mrpl-9, Mitochondrial Ribosomal Protein, Large, Caenorhabditis elegans [Q95X39]

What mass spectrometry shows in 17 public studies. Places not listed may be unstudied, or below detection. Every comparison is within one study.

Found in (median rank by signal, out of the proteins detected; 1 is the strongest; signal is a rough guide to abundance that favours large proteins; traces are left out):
gonad | #1100 of 2500 (1 study)
whole animal | #1700 of 5000 (3 studies, 1400 to 1800)
young adult | #1800 of 5200 (2 studies, 1400 to 2300)
whole organism | #1900 of 4500 (5 studies, 1800 to 2000)
whole body | #2300 of 5100 (4 studies, 1800 to 2600)
larva | #2000 of 3300 (1 study)

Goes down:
insoluble protein aggregates from Caenorhabditis elegans; day 6 vs day 0, wild type: 1.6× (n=3)
whole adult Caenorhabditis elegans worms fed E. coli HT115; adult day 12 vs adult day 2, both control RNAi: 1.7× (n=5)

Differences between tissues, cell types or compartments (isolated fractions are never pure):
Caenorhabditis elegans; gonad vs intestine, single-worm tissue: 4.8× higher (n=6)
Caenorhabditis elegans; gonad vs intestine: 1.9× higher (n=3)